DDHD domain containing 1 (Ddhd1) in Rattus norvegicus

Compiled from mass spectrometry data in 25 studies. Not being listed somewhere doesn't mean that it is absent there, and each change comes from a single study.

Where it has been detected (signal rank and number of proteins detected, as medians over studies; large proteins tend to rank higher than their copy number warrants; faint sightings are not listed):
- spermatids: #400 of 4200 (1 study)
- spermatocytes: #540 of 4300 (1 study)
- left ventricle: #1500 of 5400 (1 study)
- testis: #1800 of 4400 (2 studies)
- right atrium: #2200 of 5700 (1 study)
- left atrium: #2400 of 5600 (1 study)
- NR8383 cells: #2500 of 6000 (1 study)
- INS-1E cells: #3300 of 10000 (1 study)
- hippocampus: #2700 of 6800 (4 studies, 2200 to 4000)
- frontal cortex: #2600 of 5800 (2 studies, 2000 to 3100)
- cerebellar white matter: #2500 of 4900 (1 study)
- brain: #2800 of 6100 (2 studies, 2100 to 3500)
- Sertoli cells: #2500 of 4400 (1 study)
- cerebellum molecular layer: #2800 of 5100 (1 study)
- neurointermediate lobe of pituitary: #3500 of 7800 (1 study)
- oligodendrocyte precursor cells: #2400 of 3400 (1 study)
- medial amygdala: #2800 of 4500 (1 study)
- medial prefrontal cortex: #3000 of 4500 (1 study)
- right ventricle: #3700 of 5300 (1 study)
- spinal cord: #4400 of 6700 (2 studies, 4000 to 4700)

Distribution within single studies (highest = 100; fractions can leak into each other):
- testis 100, kidney 64, lung 9
- fractions of INS-1E cells: cytoplasm 100, nucleus 78, whole 69, membranes 40

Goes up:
- morphine (10 mg/kg daily, 10 days) vs saline control [liver microsomal fraction of adult male Wistar rats]: 2.4-fold (n=3)
- 24 h after oleic acid vs before treatment [lung tissue of rats]: 2-fold (n=3)

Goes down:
- Tbx18 transduction vs GFP transduction [neonatal rat ventricular myocytes in culture]: 1.5-fold (n=5)

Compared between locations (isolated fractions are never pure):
- synaptic vesicle fraction vs synaptosome fraction [Rattus norvegicus brain]: 5.6-fold higher (n=3)
- membrane fraction vs total lysate [Rattus norvegicus INS-1E cells]: 2.2-fold lower (n=3)
- lung vs kidney [Rattus norvegicus]: 6.8-fold lower (n=4)
- right atrium vs right ventricle [heart tissue of rats]: 4.2-fold higher (n=3)
- testis vs kidney [Rattus norvegicus]: 1.6-fold higher (n=4)

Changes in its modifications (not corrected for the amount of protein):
- S706 phosphorylation (Q3ZAU5): hyperosmotic stress vs untreated [differentiated rat L6 myotubes]: 1.8-fold lower (n=3)
- S710 phosphorylation (Q3ZAU5): hyperosmotic stress vs untreated [differentiated rat L6 myotubes]: 1.8-fold lower (n=3)
- T753 phosphorylation (Q3ZAU5): hyperosmotic stress vs untreated [differentiated rat L6 myotubes]: 1.9-fold higher (n=3)